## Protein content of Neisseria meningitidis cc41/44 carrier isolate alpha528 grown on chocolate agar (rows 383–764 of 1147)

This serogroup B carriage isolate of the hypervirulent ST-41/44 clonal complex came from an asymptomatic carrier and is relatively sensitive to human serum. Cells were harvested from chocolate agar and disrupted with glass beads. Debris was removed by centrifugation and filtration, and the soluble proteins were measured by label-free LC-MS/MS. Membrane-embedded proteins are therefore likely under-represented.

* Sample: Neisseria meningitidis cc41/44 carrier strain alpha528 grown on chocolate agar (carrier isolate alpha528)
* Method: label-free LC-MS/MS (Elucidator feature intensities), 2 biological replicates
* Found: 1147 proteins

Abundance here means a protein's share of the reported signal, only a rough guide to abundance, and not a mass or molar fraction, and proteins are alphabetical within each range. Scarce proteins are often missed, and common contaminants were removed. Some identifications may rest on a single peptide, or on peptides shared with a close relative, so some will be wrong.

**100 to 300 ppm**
* AAF40710.1 (hypothetical protein NMB0256)
* AAF40872.1 (putative AcnD-accessory protein PrpF)
* AAF41191.1 (putative uroporphyrin-III C-methyltransferase HemX)
* AAF41460.1 (conserved hypothetical protein)
* AAF41931.1 (conserved hypothetical protein)
* AAF42351.1 (thermoresistant gluconokinase)
* AAF42379.1 (hypothetical protein NMB2059)
* AAF42387.1 (glycine oxidase ThiO)
* ADO30653.1 (nitrogen assimilation regulatory protein NtrX)
* ADO30712.1 (valyl-tRNA synthetase)
* ADO30800.1 (exodeoxyribonuclease small subunit)
* ADO30843.1 (hypothetical protein NMB0311)
* ADO30875.1 (hypothetical protein NMBB_0387)
* ADO31001.1 (conserved hypothetical protein)
* ADO31180.1 (Tetraacyldisaccharide 4'-kinase)
* ADO31280.1 (conserved hypothetical protein)
* ADO31338.1 (hypothetical protein NMB0844)
* ADO31433.1 (succinate-semialdehyde dehydrogenase (NADP+))
* ADO31442.1 (phosphoglycolate phosphatase)
* ADO31534.1 (putative gamma-glutamyltranspeptidase)
* ADO31559.1 (hypothetical protein NMB1084)
* ADO31670.1 (putative bifunctional 3,4-dihydroxy-2-butanone 4- phosphate synthase/GTP cyclohydrolase II)
* ADO31744.1 (alcohol dehydrogenase class-III)
* ADO31751.1 (ATP-dependent Clp protease, proteolytic subunit)
* ADO31802.1 (conserved hypothetical protein)
* ADO31866.1 (hypothetical protein NMBB_1601)
* ADO32030.1 (acetolactate synthase III, small subunit)
* ADO32068.1 (conserved hypothetical protein)
* ADO32127.1 (D-lactate dehydrogenase)
* ADO32498.1 (conserved hypothetical protein)
* ADO32505.1
* arsC (Arsenate reductase)
* atpC (ATP synthase epsilon chain)
* clpP (ATP-dependent Clp protease proteolytic subunit)
* gmhA (Phosphoheptose isomerase)
* hemE (Uroporphyrinogen decarboxylase)
* ihfB (Integration host factor subunit beta)
* ilvD1 (Dihydroxy-acid dehydratase)
* metG (Methionine--tRNA ligase)
* ndk (Nucleoside diphosphate kinase)
* NMB0674 (UPF0434 protein NMB0674)
* nqrA (Na(+)-translocating NADH-quinone reductase subunit A)
* pheS (Phenylalanine--tRNA ligase alpha subunit)
* pnp (Polyribonucleotide nucleotidyltransferase)
* pyrB (Aspartate carbamoyltransferase catalytic subunit)
* rimP (Ribosome maturation factor RimP)
* rlmL (Ribosomal RNA large subunit methyltransferase L)
* trpC (Indole-3-glycerol phosphate synthase)

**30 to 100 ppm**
* AAF40494.1 (6-phosphogluconate dehydrogenase, decarboxylating)
* AAF40512.1 (ABC transporter, periplasmic solute-binding protein)
* AAF40577.1 (DNA topoisomerase I)
* AAF40732.1 (thiol:disulfide interchange protein DsbA)
* AAF40743.1 (conserved hypothetical protein)
* AAF40746.1 (signal recognition particle protein)
* AAF40789.1 (hypothetical protein NMB0346)
* AAF40836.1 (nicotinate-nucleotide pyrophosphorylase)
* AAF40899.1 (spermidine/putrescine ABC transporter, periplasmic spermidine/putrescine-binding protein)
* AAF40977.1 (AcrA/AcrE family protein)
* AAF41012.1 (putative rtx iron-regulated frpc protein outer membrane)
* AAF41029.1 (hitA protein)
* AAF41147.1 (hypothetical protein NMB0734)
* AAF41184.1 (conserved hypothetical protein)
* AAF41199.1 (conserved hypothetical protein)
* AAF41211.1 (cell division protein FtsH)
* AAF41264.1 (conserved hypothetical protein)
* AAF41303.1 (aminotransferase, class I)
* AAF41420.1 (hypothetical protein NMB1020)
* AAF41424.1 (conserved hypothetical protein)
* AAF41428.1 (aspartate ammonia-lyase)
* AAF41444.1 (threonine synthase)
* AAF41530.1 (hypothetical protein NMB1181)
* AAF41602.1 (stomatin/Mec-2 family protein)
* AAF41625.1 (ribulose-phosphate 3-epimerase)
* AAF41628.1 (riboflavin synthase, alpha subunit)
* AAF41639.1 (peptidyl-prolyl cis-trans isomerase)
* AAF41821.1 (putative transglycosylase)
* AAF41849.1 (carbon starvation protein A)
* AAF41940.1 (putative protease)
* AAF41968.1 (phosphomethylpyrimidine kinase)
* AAF42063.1 (membrane fusion protein)
* AAF42071.1 (conserved hypothetical protein)
* AAF42152.1 (riboflavin biosynthesis protein RibD)
* AAF42161.1 (conserved hypothetical protein)
* AAF42220.1 (conserved hypothetical protein)
* AAF42240.1 (conserved hypothetical protein)
* AAF42371.1 (ubiquinol--cytochrome c reductase, cytochrome c1)
* AAF42393.1 (hypothetical protein NMB2074)
* AAF42400.1 (exodeoxyribonuclease)
* ADO30550.1 (thioredoxin-related protein)
* ADO30561.1 (6-phosphogluconatedehydrogenase,decarboxylating)
* ADO30582.1 (UDP-N-acetylglucosamine pyrophosphorylase)
* ADO30592.1 (twitching motility protein)
* ADO30609.1 (polysialic acid capsule biosynthesis protein SiaC)
* ADO30625.1 (putative lipoprotein)
* ADO30631.1 (pyruvate kinase II)
* ADO30649.1 (methionyl-tRNA formyltransferase)
* ADO30656.1 (DNA topoisomerase I)
* ADO30659.1 (conserved hypothetical protein)
* ADO30706.1 (putative cell division inhibitor)
* ADO30736.1 (ribonuclease E)
* ADO30823.1 (adenylosuccinate lyase)
* ADO30861.1 (pilus assembly protein PilG)
* ADO30879.1 (transaldolase)
* ADO30881.1 (conserved hypothetical protein)
* ADO30883.1 (conserved hypothetical protein)
* ADO30903.1 (putative phosphate permease)
* ADO30910.1 (ABC transporter, ATP-binding protein)
* ADO30919.1 (nicotinate-nucleotide pyrophosphorylase)
* ADO30997.1 (hypothetical protein NMB0475)
* ADO31042.1 (conserved hypothetical protein)
* ADO31048.1
* ADO31052.1 (type IV pilin protein)
* ADO31075.1 (putative Na(+)-translocating NADH-ubiquinone reductase subunit A)
* ADO31092.1 (putative adhesin)
* ADO31126.1 (putative phosphatase)
* ADO31136.1 (phosphoribosylformimino-5-aminoimidazole carboxamide ribotide isomerase)
* ADO31145.1 (UTP--glucose-1-phosphate uridylyltransferase)
* ADO31151.1 (ribonuclease inhibitor barstar)
* ADO31185.1 (acetyl-CoA carboxylase, carboxyl transferase beta subunit)
* ADO31197.1 (amidophosphoribosyltransferase)
* ADO31200.1 (tpc protein)
* ADO31204.1 (amino acid ABC transporter, ATP-binding protein)
* ADO31207.1 (putative tryptophan synthase beta chain)
* ADO31211.1 (competence lipoprotein)
* ADO31234.1 (putative phenylalanyl-tRNA synthetase alpha chain)
* ADO31268.1 (putative diaminopimelate epimerase)
* ADO31274.1 (putative 5'-methylthioadenosine/S- adenosylhomocysteine nucleosidase)
* ADO31278.1 (hypothetical protein NMBB_0871)
* ADO31285.1 (uroporphyrin-III C-methyltransferase HemX)
* ADO31290.1 (putative phage shock protein E precursor)
* ADO31291.1 (putative exodeoxyribonuclease V beta chain)
* ADO31296.1 (phosphoglucomutase)
* ADO31306.1 (conserved hypothetical protein)
* ADO31308.1 (cystathionine gamma-synthase)
* ADO31316.1 (transcriptional regulator, TetR family)
* ADO31339.1 (PhoH-related protein)
* ADO31346.1 (putative membrane protein)
* ADO31360.1 (conserved hypothetical protein)
* ADO31387.1 (hypothetical protein NMB0897)
* ADO31416.1 (oxidoreductase, short-chain dehydrogenase/reductase family)
* ADO31417.1 (acyl CoA thioester hydrolase family protein)
* ADO31428.1 (TonB-dependent receptor)
* ADO31438.1 (putative lipoprotein NlpD)
* ADO31457.1 (hypothetical protein NMBB_1095)
* ADO31458.1 (fumarate hydratase class II)
* ADO31592.1 (short chain dehydrogenase)
* ADO31598.1 (ferredoxin, 2Fe-2S type)
* ADO31649.1 (hypothetical protein NMB1236)
* ADO31652.1 (hypothetical protein NMBB_1325)
* ADO31665.1 (putative phosphoribosylformylglycinamidine cyclo- ligase)
* ADO31676.1 (putative threonine synthase)
* ADO31688.1 (putative 3-isopropylmalate dehydratase small subunit)
* ADO31729.1 (ribonucleoside-diphosphate reductase, beta subunit)
* ADO31842.1 (hypothetical protein NMBB_1567)
* ADO31883.1 (putative oxidoreductase)
* ADO31884.1 (putative D-lactate dehydrogenase)
* ADO31929.1 (conserved hypothetical protein)
* ADO31954.1 (putative lipoprotein)
* ADO31994.1 (succinyl-diaminopimelate desuccinylase)
* ADO31999.1 (preprotein translocase SecA subunit)
* ADO32016.1 (transcriptional regulator, GntR family)
* ADO32031.1 (acetolactate synthase isozyme III large subunit)
* ADO32048.1 (alanyl-tRNA synthetase)
* ADO32060.1 (hypothetical protein NMB1611)
* ADO32079.1 (phosphoserine aminotransferase)
* ADO32080.1 (hypothetical protein NMBB_1873)
* ADO32133.1 (dihydropteroate synthase)
* ADO32147.1 (thymidylate synthase)
* ADO32160.1 (cytochrome c oxidase, subunit III)
* ADO32186.1 (VapD-related protein)
* ADO32208.1 (putative N-acetyl-gamma-glutamyl-phosphate reductase)
* ADO32235.1 (riboflavin biosynthesis protein RibD)
* ADO32239.1 (pilin glycosylation protein PglB)
* ADO32242.1 (pilin glycosylation protein)
* ADO32256.1 (putative isoleucyl-tRNA synthetase)
* ADO32298.1 (putative ABC transporter, periplasmic solute-binding protein)
* ADO32331.1 (putative 3-oxoacyl-[acyl-carrier-protein] synthase III)
* ADO32333.1 (putative malonyl CoA-acyl carrier protein transacylase)
* ADO32360.1 (hypothetical protein NMBB_2218)
* ADO32397.1 (frataxin-like protein)
* ADO32466.1 (hypoxanthine phosphoribosyltransferase)
* ADO32470.1 (cytochrome C1 precursor)
* ADO32471.1 (ubiquinol--cytochrome c reductase, cytochrome b)
* ADO32477.1 (conserved hypothetical protein)
* ADO32502.1 (exodeoxyribonuclease)
* ADO32510.1 (putative hemolysin)
* argD (Acetylornithine aminotransferase)
* argH (Argininosuccinate lyase)
* aroB (3-dehydroquinate synthase)
* bamA (Outer membrane protein assembly factor BamA)
* bamE (Outer membrane protein assembly factor BamE)
* dapE (Succinyl-diaminopimelate desuccinylase)
* dapF (Diaminopimelate epimerase)
* ddl (D-alanine--D-alanine ligase)
* exbD (Biopolymer transport protein ExbD)
* fabZ (3-hydroxyacyl-[acyl-carrier-protein] dehydratase FabZ)
* fbp (FK506-binding protein)
* fhbP (Factor H binding protein)
* folE2 (GTP cyclohydrolase FolE2)
* frpC/frpA (Iron-regulated protein FrpC)
* gcvH (Glycine cleavage system H protein)
* glmM (Phosphoglucosamine mutase)
* gloB (Hydroxyacylglutathione hydrolase)
* glyS (Glycine--tRNA ligase beta subunit)
* gmhB (D-glycero-beta-D-manno-heptose-1,7-bisphosphate 7-phosphatase)
* gmk (Guanylate kinase)
* gpxA (Glutathione peroxidase homolog)
* hisI (Phosphoribosyl-AMP cyclohydrolase)
* infB (Translation initiation factor IF-2)
* ispF (2-C-methyl-D-erythritol 2,4-cyclodiphosphate synthase)
* lolA (Outer-membrane lipoprotein carrier protein)
* lpxA (Acyl-[acyl-carrier-protein]--UDP-N-acetylglucosamine O-acyltransferase)
* lpxD (UDP-3-O-acylglucosamine N-acyltransferase)
* metK (S-adenosylmethionine synthase)
* minD (Septum site-determining protein MinD)
* mraZ (Transcriptional regulator MraZ)
* msrAB (Peptide methionine sulfoxide reductase MsrA/MsrB)
* nadA (Quinolinate synthase)
* nadB (L-aspartate oxidase)
* nagZ (Beta-hexosaminidase)
* NMB0255 (Protein adenylyltransferase NmFic)
* NMB0681 (Putative sulfur carrier protein NMB0681)
* NMB0928 (Uncharacterized protein NMB0928)
* NMB1126 (Putative lipoprotein NMB1126/NMB1164)
* NMB1333 (Uncharacterized protein NMB1333)
* NMB1336 (UPF0301 protein NMB1336)
* NMB1444 (Nucleoid-associated protein NMB1444)
* NMB2123 (DNA mimic protein DMP12)
* nqrF (Na(+)-translocating NADH-quinone reductase subunit F)
* nrdR (Transcriptional repressor NrdR)
* obg (GTPase Obg)
* orn (Oligoribonuclease)
* pgi2 (Glucose-6-phosphate isomerase 2)
* porB (Major outer membrane protein P.IB)
* prs (Ribose-phosphate pyrophosphokinase)
* psd (Phosphatidylserine decarboxylase proenzyme)
* ptsH (Phosphocarrier protein HPr)
* purC (Phosphoribosylaminoimidazole-succinocarboxamide synthase)
* purL (Phosphoribosylformylglycinamidine synthase)
* pyrF (Orotidine 5'-phosphate decarboxylase)
* pyrG (CTP synthase)
* pyrH (Uridylate kinase)
* pyrI (Aspartate carbamoyltransferase regulatory chain)
* rbfA (Ribosome-binding factor A)
* rlmK (Ribosomal RNA large subunit methyltransferase K)
* rph (Ribonuclease PH)
* rpmH (Large ribosomal subunit protein bL34)
* rpmJ1 (Large ribosomal subunit protein bL36A)
* secA (Protein translocase subunit SecA)
* serC (Phosphoserine aminotransferase)
* tal (Transaldolase)
* tatA (Sec-independent protein translocase protein TatA)
* trpS (Tryptophan--tRNA ligase)

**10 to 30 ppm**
* AAF40574.1 (nitrogen assimilation regulatory protein NtrX)
* AAF40736.1 (conserved hypothetical protein)
* AAF40771.1 (octaprenyl-diphosphate synthase)
* AAF40854.1 (UDP-N-acetylmuramoylalanyl-D-glutamyl-2,6-diaminopimelate--D-alanyl-D-alanyl ligase)
* AAF40876.1 (hypothetical protein NMB0438)
* AAF40883.1 (chorismate mutase/prephenate dehydratase)
* AAF40948.1 (hypothetical protein NMB0516)
* AAF40972.1 (putative L-lactate permease)
* AAF40984.1 (putative repressor protein)
* AAF41081.1 (outer membrane protein NspA)
* AAF41152.1 (conserved hypothetical protein)
* AAF41155.1 (conserved hypothetical protein)
* AAF41178.1 (signal peptidase I)
* AAF41331.1 (cytochrome c)
* AAF41431.1 (type II restriction enzyme NlaIV)
* AAF41459.1 (dihydroneopterin aldolase)
* AAF41513.1 (putative periplasmic protein)
* AAF41656.1 (very long chain acyl-CoA dehydrogenase-related protein)
* AAF41690.1 (uracil permease)
* AAF41738.1 (putative NH(3)-dependent NAD+ synthetase NadE)
* AAF41740.1 (thioredoxin)
* AAF41743.1 (hypothetical protein NMB1369)
* AAF41777.1 (aminopeptidase N)
* AAF41785.1 (hypothetical protein NMB1424)
* AAF42068.1 (cytochrome c oxidase, subunit III)
* AAF42165.1 (putative phosphoglycolate phosphatase)
* AAF42316.1 (iron(III) ABC transporter, periplasmic binding protein)
* AAF42366.1 (PTS system, IIAB component)
* acpS (Holo-[acyl-carrier-protein] synthase)
* ADO30564.1 (pilin)
* ADO30573.1 (putative glycerate dehydrogenase)
* ADO30576.1 (putative lipoprotein)
* ADO30588.1 (probable signal recognition particle protein)
* ADO30603.1 (dTDP-4-dehydrorhamnose 3,5-epimerase)
* ADO30606.1 (UDP-glucose 4-epimerase)
* ADO30636.1 (putative protein export protein)
* ADO30651.1 (hypothetical protein NMB0113)
* ADO30768.1 (putative glutamate-ammonia-ligase adenylyltransferase)
* ADO30787.1 (hypothetical protein NMB0247)
* ADO30793.1 (cell filamentation protein Fic-related protein)
* ADO30798.1 (putative inner membrane protein)
* ADO30938.1 (UDP-MurNAc-pentapeptide synthetase)
* ADO30952.1 (2-methylcitrate synthase)
* ADO30955.1 (aconitate hydratase)
* ADO30990.1 (agmatinase)
* ADO31047.1 (hypothetical protein NMB0542)
* ADO31118.1 (spermidine/putrescine ABC transporter, ATP-binding protein)
* ADO31123.1 (transcription termination factor Rho)
* ADO31129.1 (spermidine/putrescine ABC transporter, periplasmic spermidine/putrescine-binding protein)
* ADO31131.1 (hypothetical protein NMBB_0698)
* ADO31137.1 (putative imidazole-glycerol phosphate synthase amidotransferase component)
* ADO31153.1 (hypothetical protein NMB0648)
* ADO31184.1 (putative tryptophan synthase alpha chain)
* ADO31192.1 (hypothetical protein NMB0685)
* ADO31240.1 (hypothetical protein NMBB_0825)
* ADO31250.1 (DNA repair protein RecN)
* ADO31324.1 (putative DP-heptose synthetase)
* ADO31384.1 (putative deoxyuridine 5'-triphosphate nucleotidohydrolase)
* ADO31447.1 (tryptophanyl-tRNA synthetase)
* ADO31546.1 (putative 2-isopropylmalate synthase)
* ADO31555.1 (putative transcriptional regulator)
* ADO31655.1 (hypothetical protein NMB1242)
* ADO31680.1 (cation transport ATPase, E1-E2 family)
* ADO31687.1 (hypothetical protein NMB1035)
* ADO31749.1 (putative fimbrial biogenesis and twitching motility protein)
* ADO31755.1 (hypothetical protein NMBB_1450)
* ADO31817.1 (NifS-like aminotranfserase)
* ADO31822.1 (DNA gyrase subunit A)
* ADO31840.1 (iron-regulated protein FrpC)
* ADO31860.1 (conserved hypothetical protein)
* ADO31863.1 (phosphoribosylaminoimidazole carboxylase catalytic subunit)
* ADO31933.1 (succinate dehydrogenase, cytochrome b556 subunit)
* ADO31979.1 (DNA polymerase III, epsilon subunit)
* ADO32059.1 (hypothetical protein NMBB_1840)
* ADO32081.1 (N utilization substance protein A)
* ADO32091.1 (alanine racemase)
* ADO32128.1 (peptide chain release factor I)
* ADO32174.1 (putative secretion protein)
* ADO32244.1 (putative valine--pyruvate aminotransferase)
* ADO32276.1 (modulator of drug activity B)
* ADO32289.1 (putative lipoprotein precursor)
* ADO32301.1 (conserved hypothetical protein)
* ADO32348.1 (putative glycyl-tRNA synthetase beta subunit)
* ADO32404.1 (adhesion and penetration protein)
* ADO32557.1 (putative pyrazinamidase/nicotinamidase PncA)
* amgK (N-acetylmuramate/N-acetylglucosamine kinase)
* argB (Acetylglutamate kinase)
* cmk (Cytidylate kinase)
* cysA/fbpC (Sulfate/thiosulfate import ATP-binding protein CysA)
* dnaE (DNA polymerase III subunit alpha)
* exbB (Biopolymer transport protein ExbB)
* folP (Dihydropteroate synthase)
* ftsY (Signal recognition particle receptor FtsY)
* glmU (Bifunctional protein GlmU)
* guaA (GMP synthase [glutamine-hydrolyzing])
* hisF (Imidazole glycerol phosphate synthase subunit HisF)
* hscB (Co-chaperone protein HscB homolog)
* iscS (Cysteine desulfurase IscS)
* ispH (4-hydroxy-3-methylbut-2-enyl diphosphate reductase)
* leuA (2-isopropylmalate synthase)
* leuC (3-isopropylmalate dehydratase large subunit)
* msbA (ATP-dependent lipid A-core flippase)
* NMB0619 (Putative phosphoenolpyruvate synthase regulatory protein)
* NMB1124 (Putative lipoprotein NMB1124/NMB1162)
* NMB1909 (7-methyl-GTP pyrophosphatase)
* NMB2054 (GTP cyclohydrolase 1 type 2 homolog)
* NMB2142 (UPF0276 protein NMB2142)
* nqrC (Na(+)-translocating NADH-quinone reductase subunit C)
* nuoC (NADH-quinone oxidoreductase subunit C)
* plsX (Phosphate acyltransferase)
* prmB (Ribosomal protein uL3 glutamine methyltransferase)
* proA (Gamma-glutamyl phosphate reductase)
* purA (Adenylosuccinate synthetase)
* purM (Phosphoribosylformylglycinamidine cyclo-ligase)
* pxpA (5-oxoprolinase subunit A)
* rdgC (Recombination-associated protein RdgC)
* recO (DNA repair protein RecO)
* recX (Regulatory protein RecX)
* rimM (Ribosome maturation factor RimM)
* rmlA1 (Glucose-1-phosphate thymidylyltransferase)
* rpmG (Large ribosomal subunit protein bL33)
* rpmI (Large ribosomal subunit protein bL35)
* suhB (Putative Nus factor SuhB)
* tgt (Queuine tRNA-ribosyltransferase)
* trpA (Tryptophan synthase alpha chain)
* tyrS (Tyrosine--tRNA ligase)
* ubiE (Ubiquinone/menaquinone biosynthesis C-methyltransferase UbiE)
* uvrA (UvrABC system protein A)
* xseB (Exodeoxyribonuclease 7 small subunit)